== BSG (Basigin) in Felis catus ==

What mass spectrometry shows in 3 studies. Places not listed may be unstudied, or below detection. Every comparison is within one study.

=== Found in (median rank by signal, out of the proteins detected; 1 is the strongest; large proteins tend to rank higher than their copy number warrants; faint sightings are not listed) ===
oocytes  no. 850 of 3200 (1 study)
blood serum  no. 630 of 1600 (1 study)
skeletal muscle  no. 1100 of 2100 (1 study)